## Haloferax volcanii HVO_2325 Amphi-Trp domain-containing protein

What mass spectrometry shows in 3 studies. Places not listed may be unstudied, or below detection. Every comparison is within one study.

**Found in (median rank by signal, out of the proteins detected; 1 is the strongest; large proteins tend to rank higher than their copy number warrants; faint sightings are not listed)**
cultured cells  no. 610 of 2100 (2 studies, 490 to 730)

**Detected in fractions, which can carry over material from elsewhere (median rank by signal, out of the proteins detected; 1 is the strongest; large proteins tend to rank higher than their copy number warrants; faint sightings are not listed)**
cultured cells, soluble fraction  no. 170 of 2200 (1 study)
cultured cells, membranes  no. 440 of 2200 (1 study)